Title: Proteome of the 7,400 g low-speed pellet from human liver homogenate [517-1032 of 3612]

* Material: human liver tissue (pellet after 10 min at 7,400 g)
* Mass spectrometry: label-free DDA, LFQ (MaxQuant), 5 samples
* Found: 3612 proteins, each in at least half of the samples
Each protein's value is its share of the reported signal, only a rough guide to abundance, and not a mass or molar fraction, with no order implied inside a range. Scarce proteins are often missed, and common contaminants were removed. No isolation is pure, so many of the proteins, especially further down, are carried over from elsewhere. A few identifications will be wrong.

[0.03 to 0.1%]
* ABCB11
* ABHD14B
* AGXT2
* AOC3
* AP1B1
* AP2A2
* BGN
* CKAP4
* CLU
* COX6C
* DAO
* DBI
* ECHDC3
* GPT
* HNRNPA1/HNRNPA1L2
* HNRNPL
* HSP90AB1
* IARS2
* ISOC2
* ITPR2
* LAP3
* LTF
* MLYCD
* MPC1
* PGAM1
* PON3
* RPL28
* RPLP1
* RPS19
* SEC14L2
* SLC25A15
* SLC25A4
* SORBS2
* SURF4
* TPM1
* TXNRD2
* YWHAZ

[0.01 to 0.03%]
* A2M
* ABCC2
* ABHD10
* ACACB
* ACAD9
* ACAT2
* ACBD5
* ACSF2
* ACSF3
* ACSL5
* ACSM5
* ACTA2/ACTG2
* ACTR2
* ADH5
* AFG3L2
* AHCY
* AKR1D1
* AKR7A2
* ALAD
* ALDH18A1
* ALDH8A1
* AMACR
* AMT
* ANO10
* ANP32A
* ANP32E
* ANXA5
* AP2A1
* AP2B1
* AP2M1
* APCS
* APOC1
* APOC3
* APOH
* APOL2
* ARCN1
* ARF6
* ARPC1B
* ARPC3
* ARPC4
* ARSL
* ASAH1
* ASGR1
* ASPDH
* ASPH
* ATAD3A/ATAD3B
* ATL3
* ATP5F1E/ATP5F1EP2
* ATP5ME
* ATP5MK
* ATP5PF
* B2M
* BCAP31
* BCKDHA
* BCKDHB
* BCKDK
* BCS1L
* BHMT2
* BSG
* BZW1
* C11orf54
* C1QBP
* C2orf72
* C4BPA
* C8orf82
* CA1
* CALU
* CAMK2D
* CAND1
* CAP1
* CAPN1
* CAPNS1
* CAPZA1
* CAPZA2
* CAPZB
* CAVIN1
* CBR4
* CCDC47
* CCT2
* CCT3
* CCT4
* CCT5
* CCT6A
* CCT7
* CCT8
* CD14
* CDH1
* CERS2
* CFB
* CFH
* CGN
* CGNL1
* CHCHD3
* CHDH
* CISD1
* CLASP1
* CMAS
* CNP
* COL1A1
* COL1A2
* COMT
* COPB1
* COPB2
* COPG1
* COQ5
* COQ9
* CORO1A
* CORO1B
* CORO1C
* COX6B1
* COX7A2
* COX7A2L
* CP
* CRYL1
* CSRP1
* CTSZ
* CTTN
* CYB5B
* CYB5R1
* CYFIP1
* CYP4F11
* CYP4F2
* CYP51A1
* DAD1
* DCN
* DDB1
* DDRGK1
* DDT/DDTL
* DDX1
* DDX17
* DDX3X
* DHCR24
* DHCR7
* DHRS7
* DHX15
* DIABLO
* DLAT
* DNM2
* DPP4
* EEF1B2
* EEF1D
* EFHD1
* EFTUD2
* EHD1
* EIF2S1
* EIF2S3/EIF2S3B
* EIF3A
* EIF4A3
* EIF4G1
* ELANE
* EML4
* ENO3
* EPS8L2
* ERAP1
* ERGIC1
* ERLIN1
* ERLIN2
* ERP44
* ESYT1
* ETHE1
* FAHD1
* FAM162A
* FAU
* FBL
* FBN1
* FDX1
* FDXR
* FECH
* FIS1
* FKBP2
* FKBP3
* FTH1
* FTL
* GALK1
* GBE1
* GC
* GCN1
* GGCX
* GGH
* GLYATL1
* GLYCTK
* GNB2
* GNMT
* GPD1
* GSTZ1
* H1-2
* H2AZ2/H2AZ1
* HAAO
* HACD3
* HAO2
* HDGF
* HDHD5
* HEXB
* HINT1
* HINT2
* HLA-A
* HNRNPA0
* HNRNPD
* HNRNPH2
* HNRNPR
* HNRNPUL2
* HOGA1
* HP1BP3
* HPX
* HSD17B2
* IBA57
* IGHA1
* IGHG2
* IGHG3
* IGKV3-20
* IGLC2/IGLC3/IGLC6
* ILF2
* ILF3
* ILK
* ILVBL
* IQGAP1
* ISOC1
* ITGA1
* ITGB1
* KHDRBS1
* KHK
* KMO
* KPNB1
* KRT19
* KTN1
* LACTB
* LACTB2
* LAMA5
* LAMB2
* LAMP1
* LAMP2
* LCP1
* LETM1
* LGALS1
* LMAN2
* LMNB2
* LMO7
* LRP1
* LRRC47
* LRRC59
* LYZ
* MACF1
* MACROD1
* MACROH2A1
* MAGT1
* MAP4
* MATR3
* MCFD2
* MDH1
* MGST2
* MIA3
* MIF
* MMAA
* MT-ATP6
* MT-CO3
* MTDH
* MTHFS
* MYDGF
* MYLK
* NAPA
* NAPRT
* NCLN
* NDRG2
* NDUFA10
* NDUFA13
* NDUFA5
* NDUFA6
* NDUFB10
* NDUFB4
* NDUFS2
* NDUFS3
* NDUFS7
* NDUFS8
* NIPSNAP3A
* NIT2
* NME2
* NNMT
* NOMO2/NOMO3
* NOP56
* NOP58
* NSDHL
* NUCB1
* OCIAD1
* OCIAD2
* OGDH
* OPA1
* ORM1
* PA2G4
* PABPC1/PABPC3
* PALM3
* PAPSS2
* PARK7
* PARP1
* PARVA
* PBLD
* PCBP1
* PDCD6IP
* PDF
* PDHA1
* PDLIM5
* PDZK1/PDZK1P1
* PFKL
* PGAM5
* PGD
* PGRMC2
* PHYH
* PICALM
* PKM
* PLG
* PMPCA
* PMPCB
* PNPO
* POLDIP2
* PON2
* PPA2
* PPL
* PRDX5
* PRELP
* PRKAA1
* PRKAG1
* PRPF19
* PRPF8
* PRXL2A
* PSMA1
* PSMA3
* PSMA7
* PSME1
* PSME2
* PTBP1
* QDPR
* RAB10
* RAB11B
* RAB14
* RAB1B
* RAB2A
* RAB5C
* RAB6A
* RAB7A
* RAB8A
* RAD23B
* RAN
* RAP1A
* RBMX
* RCN1
* RDH11
* RDX
* REEP5
* RER1
* RETSAT
* RHOA
* RPL21
* RPL22
* RPL27
* RPL27A
* RPL29
* RPL30
* RPL31
* RPL35
* RPL36
* RPL36AL
* RPL37A
* RPS12
* RPS15
* RPS15A
* RPS21
* RPS23
* RPS24
* RPS25
* RPS26/RPS26P11
* RPS28
* RSU1
* RTCB
* SACM1L
* SAMM50
* SAR1A
* SCARB2
* SCLY
* SDC1
* SDHC
* SDHD
* SEC11A
* SEC22B
* SEC24A
* SEC31A
* SEC61B
* SEC63
* SEPTIN11
* SEPTIN2
* SEPTIN7
* SEPTIN9
* SERBP1
* SERPINA3
* SERPINC1
* SERPING1
* SET/SETSIP
* SF3B1
* SF3B2
* SF3B3
* SFXN5
* SIGMAR1
* SLC25A18
* SLC37A4
* SLC38A3
* SLCO1B1
* SLCO1B3
* SLIRP
* SNRNP200
* SNRNP70
* SNRPD3
* SNTB1
* SPCS3
* SPR
* SRPRA
* SRPRB
* SRSF1
* SRSF7
* SSBP1
* SSR1
* SSR4
* STAT1
* STAT3
* STAU1
* STBD1
* STEAP3
* STT3B
* SUB1
* SUCLA2
* SYNCRIP
* SYNE2
* TAF15
* TALDO1
* TARS1
* TAT
* TCP1
* TFAM
* TGFBI
* THEM6
* THRAP3
* TICAM2/TMED7
* TIMM13
* TJP2
* TMED10
* TMEM205
* TMEM97
* TMPO
* TMT1B
* TNC
* TNS1
* TOMM70
* TPM4
* TPR
* TPT1
* TRIM25
* TTC36
* TXN
* TXNDC5
* TYMP
* UBA1
* UFL1
* UGT1A6
* UGT1A9/UGT1A8/UGT1A10
* UPB1
* UQCR10
* UQCRH/UQCRHL
* UQCRQ
* UROC1
* VAPA
* VAPB
* VAT1
* VDAC3
* VPS35
* VWA8
* WDR1
* XRCC5
* XRCC6
* YARS1
* YBX1
* YWHAB
* YWHAG